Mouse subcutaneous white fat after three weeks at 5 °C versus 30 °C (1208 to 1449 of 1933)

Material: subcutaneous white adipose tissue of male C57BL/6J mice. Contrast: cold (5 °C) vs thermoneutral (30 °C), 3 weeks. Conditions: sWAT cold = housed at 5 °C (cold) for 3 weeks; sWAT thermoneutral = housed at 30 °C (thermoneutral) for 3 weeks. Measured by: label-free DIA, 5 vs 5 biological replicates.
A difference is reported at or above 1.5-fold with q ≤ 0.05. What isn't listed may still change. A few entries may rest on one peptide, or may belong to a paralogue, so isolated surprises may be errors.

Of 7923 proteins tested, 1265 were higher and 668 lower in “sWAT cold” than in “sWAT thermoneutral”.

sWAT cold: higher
Magee1 – Melanoma-associated antigen E1 [Q6PCZ4] — 2.4×, 5/5 agree
Mtrfr – Mitochondrial translation release factor in rescue [Q80VP5] — 2.4×, 5/5 agree
Lars2 – Probable leucine--tRNA ligase, mitochondrial [Q8VDC0] — 2.4×, 5/5 agree
Mcat – Malonyl-CoA-acyl carrier protein transacylase, mitochondrial [Q8R3F5] — 2.4×, 5/5 agree
Nudt13 – NAD(P)H pyrophosphatase NUDT13, mitochondrial [Q8JZU0] — 2.4×, 5/5 agree
Coq6 – Ubiquinone biosynthesis monooxygenase COQ6, mitochondrial [Q8R1S0] — 2.4×, 5/5 agree
Dmgdh – Dimethylglycine dehydrogenase, mitochondrial [Q9DBT9] — 2.4×, 5/5 agree
Bag2 – BAG family molecular chaperone regulator 2 [Q91YN9] — 2.4×, 5/5 agree
Fn3k – Fructosamine-3-kinase [Q9ER35] — 2.4×, 5/5 agree
Mmut – Methylmalonyl-CoA mutase, mitochondrial [P16332] — 2.4×, 5/5 agree
Mettl8 – tRNA N(3)-cytidine methyltransferase METTL8, mitochondrial [A2AUU0] — 2.4×, 4/4 agree
Slc2a8 – Solute carrier family 2, facilitated glucose transporter member 8 [Q9JIF3] — 2.4×, 4/4 agree
Dbt – Lipoamide acyltransferase component of branched-chain alpha-keto acid dehydrogenase complex, mitochondrial [P53395] — 2.4×, 5/5 agree
Hdhd3 – Haloacid dehalogenase-like hydrolase domain-containing protein 3 [Q9CYW4] — 2.4×, 5/5 agree
Suclg2 – Succinate--CoA ligase [GDP-forming] subunit beta, mitochondrial [Q9Z2I8] — 2.4×, 5/5 agree
Bsg – Basigin [P18572] — 2.4×, 5/5 agree
Ppcs – Phosphopantothenate--cysteine ligase [Q8VDG5] — 2.4×, 5/5 agree
Aldh4a1 – Delta-1-pyrroline-5-carboxylate dehydrogenase, mitochondrial [Q8CHT0] — 2.4×, 5/5 agree
Idi1 – Isopentenyl-diphosphate Delta-isomerase 1 [P58044] — 2.4×, 5/5 agree
Sacs – Sacsin [Q9JLC8] — 2.4×, 5/5 agree
Trpm5 – Transient receptor potential cation channel subfamily M member 5 [Q9JJH7] — 2.4×, 5/5 agree
Clpb – Mitochondrial disaggregase [Q60649] — 2.4×, 5/5 agree
Mrps25 – Small ribosomal subunit protein mS25 [Q9D125] — 2.4×, 5/5 agree
Timm50 – Mitochondrial import inner membrane translocase subunit TIM50 [Q9D880] — 2.4×, 5/5 agree
Coq4 – Ubiquinone biosynthesis protein COQ4 homolog, mitochondrial [Q8BGB8] — 2.4×, 5/5 agree
Isca2 – Iron-sulfur cluster assembly 2 homolog, mitochondrial [Q9DCB8] — 2.4×, 5/5 agree
Pam16 – Mitochondrial import inner membrane translocase subunit TIM16 [Q9CQV1] — 2.4×, 5/5 agree
Acad8 – Isobutyryl-CoA dehydrogenase, mitochondrial [Q9D7B6] — 2.4×, 5/5 agree
Phb2 – Prohibitin-2 [O35129] — 2.4×, 5/5 agree
Mtus1 – Microtubule-associated tumor suppressor 1 homolog [Q5HZI1] — 2.4×, 5/5 agree
Pcyt2 – Ethanolamine-phosphate cytidylyltransferase [Q922E4] — 2.4×, 5/5 agree
Gja1 – Gap junction alpha-1 protein [P23242] — 2.4×, 5/5 agree
Iscu – Iron-sulfur cluster assembly enzyme ISCU [Q9D7P6] — 2.4×, 5/5 agree
Rfxap – Regulatory factor X-associated protein [Q8VCG9] — 2.4×, 2/2 agree
Pm20d1 – N-fatty-acyl-amino acid synthase/hydrolase PM20D1 [Q8C165] — 2.4×, 5/5 agree
Tecr – Very-long-chain enoyl-CoA reductase [Q9CY27] — 2.4×, 5/5 agree
Timm21 – Mitochondrial import inner membrane translocase subunit Tim21 [Q8CCM6] — 2.4×, 5/5 agree
Endog – Endonuclease G, mitochondrial [O08600] — 2.4×, 5/5 agree
Coq3 – Ubiquinone biosynthesis O-methyltransferase, mitochondrial [Q8BMS4] — 2.4×, 5/5 agree
Ppp1r1a – Protein phosphatase 1 regulatory subunit 1A [Q9ERT9] — 2.4×, 5/5 agree
Pde4d – 3',5'-cyclic-AMP phosphodiesterase 4D [Q01063] — 2.4×, 5/5 agree
Ndufaf6 – NADH dehydrogenase (ubiquinone) complex I, assembly factor 6 [A2AIL4] — 2.3×, 5/5 agree
Hacl1 – 2-hydroxyacyl-CoA lyase 1 [Q9QXE0] — 2.3×, 5/5 agree
Immp2l – Mitochondrial inner membrane protease subunit 2 [Q8BPT6] — 2.3×, 5/5 agree
Q91WE4 – UPF0729 protein C18orf32 homolog — 2.3×, 5/5 agree
Prkaa2 – 5'-AMP-activated protein kinase catalytic subunit alpha-2 [Q8BRK8] — 2.3×, 5/5 agree
Pmvk – Phosphomevalonate kinase [Q9D1G2] — 2.3×, 5/5 agree
Aldoa – Fructose-bisphosphate aldolase A [P05064] — 2.3×, 5/5 agree
Tmem14c – Transmembrane protein 14C [Q9CQN6] — 2.3×, 5/5 agree
Pex16 – Peroxisomal membrane protein PEX16 [Q91XC9] — 2.3×, 5/5 agree
Otub2 – Ubiquitin thioesterase OTUB2 [Q9CQX0] — 2.3×, 3/3 agree
Rhot2 – Mitochondrial Rho GTPase 2 [Q8JZN7] — 2.3×, 5/5 agree
Sec14l4 – SEC14-like protein 4 [Q8R0F9] — 2.3×, 5/5 agree
G6pdx – Glucose-6-phosphate 1-dehydrogenase X [Q00612] — 2.3×, 5/5 agree
Surf1 – Surfeit locus protein 1 [P09925] — 2.3×, 5/5 agree
Slc2a5 – Solute carrier family 2, facilitated glucose transporter member 5 [Q9WV38] — 2.3×, 5/5 agree
Dnajc15 – DnaJ homolog subfamily C member 15 [Q78YY6] — 2.3×, 5/5 agree
Mtrf1l – Peptide chain release factor 1-like, mitochondrial [Q8BJU9] — 2.3×, 5/5 agree
Nudt12 – NAD-capped RNA hydrolase NUDT12 [Q9DCN1] — 2.3×, 5/5 agree
Acsl1 – Long-chain-fatty-acid--CoA ligase 1 [P41216] — 2.3×, 5/5 agree
Kyat3 – Kynurenine--oxoglutarate transaminase 3 [Q71RI9] — 2.3×, 5/5 agree
Mtx1 – Metaxin-1 [P47802] — 2.3×, 5/5 agree
Ak3 – GTP:AMP phosphotransferase AK3, mitochondrial [Q9WTP7] — 2.3×, 5/5 agree
Psmb5 – Proteasome subunit beta type-5 [O55234] — 2.3×, 5/5 agree
Dnajc11 – DnaJ homolog subfamily C member 11 [Q5U458] — 2.3×, 5/5 agree
Ptcd1 – Pentatricopeptide repeat-containing protein 1, mitochondrial [Q8C2E4] — 2.3×, 5/5 agree
Mrps11 – Small ribosomal subunit protein uS11m [Q9DCA2] — 2.3×, 5/5 agree
Tst – Thiosulfate sulfurtransferase [P52196] — 2.3×, 5/5 agree
Btf3l4 – Transcription factor BTF3 homolog 4 [Q9CQH7] — 2.3×, 5/5 agree
Acat2 – Acetyl-CoA acetyltransferase, cytosolic [Q8CAY6] — 2.3×, 5/5 agree
Cdc27 – Cell division cycle protein 27 homolog [A2A6Q5] — 2.3×, 3/3 agree
Cyp1a1/Cyp1a2 – Cytochrome P450 1A1 [P00184] — 2.3×, 5/5 agree
L2hgdh – L-2-hydroxyglutarate dehydrogenase, mitochondrial [Q91YP0] — 2.3×, 5/5 agree
Ca5b – Carbonic anhydrase 5B, mitochondrial [Q9QZA0] — 2.3×, 5/5 agree
Rbp7 – Retinoid-binding protein 7 [Q9EPC5] — 2.3×, 5/5 agree
Slx9 – Ribosome biogenesis protein SLX9 homolog [P58468] — 2.3×, 5/5 agree
Dmac1 – Distal membrane-arm assembly complex protein 1 [Q9CQ00] — 2.3×, 5/5 agree
Prune2 – Protein prune homolog 2 [Q52KR3] — 2.3×, 5/5 agree
Iba57 – Iron-sulfur cluster assembly factor IBA57, mitochondrial [Q8CAK1] — 2.2×, 5/5 agree
Tfb1m – Dimethyladenosine transferase 1, mitochondrial [Q8JZM0] — 2.2×, 5/5 agree
Fahd2a – Oxaloacetate tautomerase Fahd2a, mitochondrial [Q3TC72] — 2.2×, 5/5 agree
Mipep – Mitochondrial intermediate peptidase [A6H611] — 2.2×, 5/5 agree
Bet1 – BET1 homolog [O35623] — 2.2×, 5/5 agree
Nipsnap2 – Protein NipSnap homolog 2 [O55126] — 2.2×, 5/5 agree
Rars2 – Probable arginine--tRNA ligase, mitochondrial [Q3U186] — 2.2×, 5/5 agree
TCAIM – T-cell activation inhibitor, mitochondrial [Q66JZ4] — 2.2×, 5/5 agree
Zdhhc17 – Palmitoyltransferase ZDHHC17 [Q80TN5] — 2.2×, 2/2 agree
Atxn2 – Ataxin-2 [O70305] — 2.2×, 5/5 agree
Pdk1 – [Pyruvate dehydrogenase (acetyl-transferring)] kinase isozyme 1, mitochondrial [Q8BFP9] — 2.2×, 5/5 agree
Coq5 – 2-methoxy-6-polyprenyl-1,4-benzoquinol methylase, mitochondrial [Q9CXI0] — 2.2×, 5/5 agree
Mavs – Mitochondrial antiviral-signaling protein [Q8VCF0] — 2.2×, 5/5 agree
Dgkq – Diacylglycerol kinase theta [Q6P5E8] — 2.2×, 4/4 agree
Fhl2 – Four and a half LIM domains protein 2 [O70433] — 2.2×, 5/5 agree
Dhrs4 – Dehydrogenase/reductase SDR family member 4 [Q99LB2] — 2.2×, 5/5 agree
Sqle – Squalene monooxygenase [P52019] — 2.2×, 5/5 agree
Pkm – Pyruvate kinase PKM [P52480] — 2.2×, 5/5 agree
Slc16a1 – Monocarboxylate transporter 1 [P53986] — 2.2×, 5/5 agree
Suox – Sulfite oxidase, mitochondrial [Q8R086] — 2.2×, 5/5 agree
Nmnat3 – Nicotinamide/nicotinic acid mononucleotide adenylyltransferase 3 [Q99JR6] — 2.2×, 5/5 agree
Retsat – All-trans-retinol 13,14-reductase [Q64FW2] — 2.2×, 5/5 agree
Tulp3 – Tubby-related protein 3 [O88413] — 2.2×, 5/5 agree
Usp10 – Ubiquitin carboxyl-terminal hydrolase 10 [P52479] — 2.2×, 5/5 agree
Bckdk – Branched-chain alpha-ketoacid dehydrogenase kinase [O55028] — 2.2×, 5/5 agree
Gtpbp8 – GTP-binding protein 8 [Q9CY28] — 2.2×, 5/5 agree
Mrpl48 – Large ribosomal subunit protein mL48 [Q8JZS9] — 2.2×, 5/5 agree
Akap1 – A-kinase anchor protein 1, mitochondrial [O08715] — 2.2×, 5/5 agree
Ociad1 – OCIA domain-containing protein 1 [Q9CRD0] — 2.2×, 5/5 agree
Mocs2 – Molybdopterin synthase sulfur carrier subunit [Q9Z224] — 2.2×, 5/5 agree
Ephx2 – Bifunctional epoxide hydrolase 2 [P34914] — 2.2×, 5/5 agree
Pnpla8 – Calcium-independent phospholipase A2-gamma [Q8K1N1] — 2.2×, 5/5 agree
Comt – Catechol O-methyltransferase [O88587] — 2.2×, 5/5 agree
Lyrm1 – LYR motif-containing protein 1 [Q9CQB7] — 2.2×, 5/5 agree
Nrap – Nebulin-related-anchoring protein [Q80XB4] — 2.2×, 5/5 agree
Eno1/Eno2/Eno3 – Alpha-enolase [P17182] — 2.2×, 5/5 agree
Slc25a5 – ADP/ATP translocase 2 [P51881] — 2.2×, 5/5 agree
S100a1 – Protein S100-A1 [P56565] — 2.2×, 5/5 agree
Acbd5 – Acyl-CoA-binding domain-containing protein 5 [Q5XG73] — 2.2×, 5/5 agree
Clpp – ATP-dependent Clp protease proteolytic subunit, mitochondrial [O88696] — 2.2×, 5/5 agree
Cyp7b1 – Cytochrome P450 7B1 [Q60991] — 2.2×, 5/5 agree
Phyh – Phytanoyl-CoA dioxygenase, peroxisomal [O35386] — 2.2×, 5/5 agree
Slc8a2 – Sodium/calcium exchanger 2 [Q8K596] — 2.2×, 5/5 agree
Uqcc3 – Ubiquinol-cytochrome-c reductase complex assembly factor 3 [Q8K2T4] — 2.2×, 5/5 agree
Opa3 – Optic atrophy 3 protein homolog [Q505D7] — 2.2×, 5/5 agree
D2hgdh – D-2-hydroxyglutarate dehydrogenase, mitochondrial [Q8CIM3] — 2.2×, 5/5 agree
Antkmt – Adenine nucleotide translocase lysine N-methyltransferase [Q501J2] — 2.2×, 5/5 agree
Dhrs11 – Dehydrogenase/reductase SDR family member 11 [Q3U0B3] — 2.1×, 5/5 agree
Ugp2 – UTP--glucose-1-phosphate uridylyltransferase [Q91ZJ5] — 2.1×, 5/5 agree
Tafazzin – Tafazzin [Q91WF0] — 2.1×, 5/5 agree
Echdc3 – Enoyl-CoA hydratase domain-containing protein 3, mitochondrial [Q9D7J9] — 2.1×, 5/5 agree
Abcb10 – ATP-binding cassette sub-family B member 10, mitochondrial [Q9JI39] — 2.1×, 5/5 agree
Slc2a4 – Solute carrier family 2, facilitated glucose transporter member 4 [P14142] — 2.1×, 5/5 agree
Tacc3 – Transforming acidic coiled-coil-containing protein 3 [Q9JJ11] — 2.1×, 5/5 agree
Mrps18c – Small ribosomal subunit protein bS18m [Q8R2L5] — 2.1×, 5/5 agree
Slc25a11 – Mitochondrial 2-oxoglutarate/malate carrier protein [Q9CR62] — 2.1×, 5/5 agree
Ppa2 – Inorganic pyrophosphatase 2, mitochondrial [Q91VM9] — 2.1×, 5/5 agree
Ptrh2 – Peptidyl-tRNA hydrolase 2, mitochondrial [Q8R2Y8] — 2.1×, 5/5 agree
Iars2 – Isoleucine--tRNA ligase, mitochondrial [Q8BIJ6] — 2.1×, 5/5 agree
Cyb5b – Cytochrome b5 type B [Q9CQX2] — 2.1×, 5/5 agree
Sdsl – Serine dehydratase-like [Q8R238] — 2.1×, 5/5 agree
Ltc4s – Leukotriene C4 synthase [Q60860] — 2.1×, 5/5 agree
Tomm7 – Mitochondrial import receptor subunit TOM7 homolog [Q9D173] — 2.1×, 5/5 agree
Oplah – 5-oxoprolinase [Q8K010] — 2.1×, 5/5 agree
Rnf17 – RING finger protein 17 [Q99MV7] — 2.1×, 5/5 agree
Ghitm – Growth hormone-inducible transmembrane protein [Q91VC9] — 2.1×, 5/5 agree
Acyp2 – Acylphosphatase-2 [P56375] — 2.1×, 5/5 agree
Nadk2 – NAD kinase 2, mitochondrial [Q8C5H8] — 2.1×, 5/5 agree
Mrpl10 – Large ribosomal subunit protein uL10m [Q3TBW2] — 2.1×, 5/5 agree
Bcs1l – Mitochondrial chaperone BCS1 [Q9CZP5] — 2.1×, 5/5 agree
Parm1 – Prostate androgen-regulated mucin-like protein 1 homolog [Q923D3] — 2.1×, 5/5 agree
Pyurf – Protein preY, mitochondrial [Q9D1C3] — 2.1×, 5/5 agree
Myo5b/Myo5a – Unconventional myosin-Vb [P21271] — 2.1×, 5/5 agree
Maip1 – m-AAA protease-interacting protein 1, mitochondrial [Q8BHE8] — 2.1×, 5/5 agree
Myl6b – Myosin light chain 6B [Q8CI43] — 2.1×, 5/5 agree
Lcn10 – Epididymal-specific lipocalin-10 [Q810Z1] — 2.1×, 5/5 agree
Xpnpep3 – Xaa-Pro aminopeptidase 3 [B7ZMP1] — 2.1×, 5/5 agree
Secisbp2l – Selenocysteine insertion sequence-binding protein 2-like [Q6A098] — 2.1×, 5/5 agree
Bcl2l13 – Bcl-2-like protein 13 [P59017] — 2.1×, 5/5 agree
Kel – Kell blood group glycoprotein homolog [Q9EQF2] — 2.1×, 5/5 agree
Spp2 – Secreted phosphoprotein 24 [Q8K1I3] — 2.1×, 5/5 agree
Mul1 – Mitochondrial ubiquitin ligase activator of NFKB 1 [Q8VCM5] — 2.1×, 5/5 agree
Acot6/Acot5/Acot4 – Acyl-coenzyme A thioesterase 6 [Q32Q92] — 2.1×, 5/5 agree
Gyg1 – Glycogenin-1 [Q9R062] — 2.1×, 5/5 agree
Acot4 – Peroxisomal succinyl-coenzyme A thioesterase [Q8BWN8] — 2.1×, 5/5 agree
Pmpca – Mitochondrial-processing peptidase subunit alpha [Q9DC61] — 2.1×, 5/5 agree
Tmco1 – Calcium load-activated calcium channel [Q921L3] — 2.1×, 5/5 agree
Nsun4 – 5-cytosine rRNA methyltransferase NSUN4 [Q9CZ57] — 2.1×, 5/5 agree
Atpaf1 – ATP synthase mitochondrial F1 complex assembly factor 1 [Q811I0] — 2.1×, 5/5 agree
Fuom – Fucose mutarotase [Q8R2K1] — 2.1×, 5/5 agree
Nmnat1 – Nicotinamide/nicotinic acid mononucleotide adenylyltransferase 1 [Q9EPA7] — 2.1×, 5/5 agree
Cluh – Clustered mitochondria protein homolog [Q5SW19] — 2.1×, 5/5 agree
Habp4 – Intracellular hyaluronan-binding protein 4 [Q9JKS5] — 2.1×, 5/5 agree
C1qbp – Complement component 1 Q subcomponent-binding protein, mitochondrial [O35658] — 2.1×, 5/5 agree
Pck1 – Phosphoenolpyruvate carboxykinase, cytosolic [GTP] [Q9Z2V4] — 2.1×, 5/5 agree
Cyp2d11 – Cytochrome P450 2D11 [P24457] — 2.1×, 5/5 agree
Aldoc/Aldoa/Aldob – Fructose-bisphosphate aldolase C [P05063] — 2.1×, 5/5 agree
Stx17 – Syntaxin-17 [Q9D0I4] — 2.1×, 5/5 agree
Atp5f1d – ATP synthase F(1) complex subunit delta, mitochondrial [Q9D3D9] — 2.1×, 5/5 agree
Tmem126a – Transmembrane protein 126A [Q9D8Y1] — 2.1×, 5/5 agree
Eral1 – GTPase Era, mitochondrial [Q9CZU4] — 2.1×, 5/5 agree
Cyp2d26 – Cytochrome P450 2D26 [Q8CIM7] — 2.1×, 5/5 agree
Bhmt – Betaine--homocysteine S-methyltransferase 1 [O35490] — 2.1×, 5/5 agree
Pgk1 – Phosphoglycerate kinase 1 [P09411] — 2.1×, 5/5 agree
Pex14 – Peroxisomal membrane protein PEX14 [Q9R0A0] — 2.1×, 5/5 agree
Slc25a4/Slc25a5/Slc25a31 – ADP/ATP translocase 1 [P48962] — 2.1×, 5/5 agree
Vdac1 – Non-selective voltage-gated ion channel VDAC1 [Q60932] — 2.1×, 5/5 agree
Atp5po – ATP synthase peripheral stalk subunit OSCP, mitochondrial [Q9DB20] — 2.1×, 5/5 agree
Abcb4 – Phosphatidylcholine translocator ABCB4 [P21440] — 2.1×, 5/5 agree
Coq7 – NADPH-dependent 3-demethoxyubiquinone 3-hydroxylase, mitochondrial [P97478] — 2×, 5/5 agree
Pgam2/Pgam1 – Phosphoglycerate mutase 2 [O70250] — 2×, 5/5 agree
Srebf1 – Sterol regulatory element-binding protein 1 [Q9WTN3] — 2×, 5/5 agree
Acad10 – Acyl-CoA dehydrogenase family member 10 [Q8K370] — 2×, 5/5 agree
Gsto1 – Glutathione S-transferase omega-1 [O09131] — 2×, 5/5 agree
Sorcs2 – VPS10 domain-containing receptor SorCS2 [Q9EPR5] — 2×, 5/5 agree

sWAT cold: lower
Cybb – NADPH oxidase 2 [Q61093] — 1.5×, 5/5 agree
Col6a1 – Collagen alpha-1(VI) chain [Q04857] — 1.5×, 5/5 agree
Abr/Bcr – Active breakpoint cluster region-related protein [Q5SSL4] — 1.5×, 5/5 agree
Tra2b – Transformer-2 protein homolog beta [P62996] — 1.5×, 5/5 agree
Wrnip1 – ATPase WRNIP1 [Q91XU0] — 1.5×, 5/5 agree
Cdk19 – Cyclin-dependent kinase 19 [Q8BWD8] — 1.5×, 5/5 agree
Slc36a1 – Proton-coupled amino acid transporter 1 [Q8K4D3] — 1.5×, 3/3 agree
Trafd1 – TRAF-type zinc finger domain-containing protein 1 [Q3UDK1] — 1.5×, 5/5 agree
Rab3il1 – Guanine nucleotide exchange factor for Rab-3A [Q8VDV3] — 1.5×, 5/5 agree
Crlf3 – Cytokine receptor-like factor 3 [Q9Z2L7] — 1.5×, 5/5 agree
Tnip1 – TNFAIP3-interacting protein 1 [Q9WUU8] — 1.5×, 5/5 agree
Nfkb1 – Nuclear factor NF-kappa-B p105 subunit [P25799] — 1.5×, 5/5 agree
Nmral1 – NmrA-like family domain-containing protein 1 [Q8K2T1] — 1.5×, 5/5 agree
Plxdc2 – Plexin domain-containing protein 2 [Q9DC11] — 1.5×, 5/5 agree
Nid2 – Nidogen-2 [O88322] — 1.5×, 5/5 agree
Pag1 – Phosphoprotein associated with glycosphingolipid-enriched microdomains 1 [Q3U1F9] — 1.5×, 5/5 agree
Trir – Telomerase RNA component interacting RNase [Q9D735] — 1.5×, 5/5 agree
Phf11 – PHD finger protein 11 [A6H5X4] — 1.5×, 5/5 agree
Emp3 – Epithelial membrane protein 3 [O35912] — 1.5×, 5/5 agree
Slc2a1 – Solute carrier family 2, facilitated glucose transporter member 1 [P17809] — 1.5×, 5/5 agree
Pus7 – Pseudouridylate synthase 7 homolog [Q91VU7] — 1.5×, 5/5 agree
Cfh – Complement factor H [P06909] — 1.5×, 5/5 agree
Ptgr1 – Prostaglandin reductase 1 [Q91YR9] — 1.5×, 5/5 agree
Stat6 – Signal transducer and transcription activator 6 [P52633] — 1.5×, 5/5 agree
Nfkb2 – Nuclear factor NF-kappa-B p100 subunit [Q9WTK5] — 1.5×, 5/5 agree
Jak1 – Tyrosine-protein kinase JAK1 [P52332] — 1.5×, 5/5 agree
H2-D1 – H-2 class I histocompatibility antigen, D-B alpha chain [P01899] — 1.5×, 5/5 agree
Hcfc1 – Host cell factor 1 [Q61191] — 1.5×, 5/5 agree
Ecm2 – Extracellular matrix protein 2 [Q5FW85] — 1.5×, 5/5 agree
Sirpa – Tyrosine-protein phosphatase non-receptor type substrate 1 [P97797] — 1.5×, 5/5 agree
Nmi – N-myc-interactor [O35309] — 1.5×, 5/5 agree
Tlr9 – Toll-like receptor 9 [Q9EQU3] — 1.5×, 5/5 agree
Ankfy1 – Rabankyrin-5 [Q810B6] — 1.5×, 5/5 agree
Rras/Rras2 – Ras-related protein R-Ras [P10833] — 1.5×, 5/5 agree
Khdc4 – KH homology domain-containing protein 4 [Q3TCX3] — 1.5×, 5/5 agree
Sf3b3 – Splicing factor 3B subunit 3 [Q921M3] — 1.5×, 5/5 agree
Pfn1 – Profilin-1 [P62962] — 1.5×, 5/5 agree
Capn5 – Calpain-5 [O08688] — 1.5×, 5/5 agree
Hydin – Hydrocephalus-inducing protein [Q80W93] — 1.5×, 5/5 agree
Bmper – BMP-binding endothelial regulator protein [Q8CJ69] — 1.5×, 5/5 agree
Cd44 – CD44 antigen [P15379] — 1.5×, 5/5 agree
Med17 – Mediator of RNA polymerase II transcription subunit 17 [Q8VCD5] — 1.5×, 5/5 agree
Tcof1 – Treacle protein [O08784] — 1.5×, 5/5 agree
Gstm2/Gstm3/Gstm4 – Glutathione S-transferase Mu 2 [P15626] — 1.5×, 5/5 agree
Cbfb – Core-binding factor subunit beta [Q08024] — 1.5×, 5/5 agree
Cit – Citron Rho-interacting kinase [P49025] — 1.5×, 5/5 agree
Prkx – cAMP-dependent protein kinase catalytic subunit PRKX [Q922R0] — 1.5×, 5/5 agree
Edc3 – Enhancer of mRNA-decapping protein 3 [Q8K2D3] — 1.5×, 5/5 agree
Ly86 – Lymphocyte antigen 86 [O88188] — 1.5×, 5/5 agree